Dmel\CG6972 – Uncharacterized protein, isoform B, Drosophila melanogaster

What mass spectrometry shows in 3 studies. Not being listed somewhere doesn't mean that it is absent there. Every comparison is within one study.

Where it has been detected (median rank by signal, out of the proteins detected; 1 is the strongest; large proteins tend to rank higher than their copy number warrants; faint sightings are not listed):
• flight muscle	rank 850 of 2200 (1 study)
• larva	rank 1500 of 5100 (2 studies, 1100 to 1900)
• prepupa	rank 1900 of 6900 (1 study)